Title: purQ, Phosphoribosylformylglycinamidine synthase subunit PurQ, Zymomonas mobilis

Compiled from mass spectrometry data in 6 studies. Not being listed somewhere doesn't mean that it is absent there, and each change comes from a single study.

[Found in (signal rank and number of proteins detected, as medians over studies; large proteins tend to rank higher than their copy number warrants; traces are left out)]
cultured cells — no. 340 of 1500 (6 studies, 240 to 480)

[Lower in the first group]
cell pellets of Zymomonas mobilis ZM4 expressing Caulobacter crescentus glycosyl hydrolase GH3; cellobiose-adapted growth vs glucose growth: 2.1× (n=3)
cell pellets of Zymomonas mobilis ZM4 expressing Caulobacter crescentus glycosyl hydrolase GH3; sucrose-adapted growth vs glucose growth: 1.5× (n=3)
extracellular fraction (culture supernatant) of Zymomonas mobilis ZM4 expressing Caulobacter crescentus glycosyl hydrolase GH3; cellobiose-adapted growth vs glucose growth: 2.2× (n=3)
Zymomonas mobilis ZM4 cells grown in rich medium with glucose; aerobic vs anaerobic growth, rich medium, stationary phase: 1.8× (n=3)
Zymomonas mobilis ZM4 cultures grown anaerobically; 0.3 M ethanol vs untreated minimal medium: 1.8× (n=3)
Zymomonas mobilis ZM4 cultures grown anaerobically; 0.6 M ethanol vs untreated minimal medium: 1.7× (n=3)
Zymomonas mobilis ZM4 cultures grown anaerobically; 0.8 M ethanol vs untreated minimal medium: 1.6× (n=3)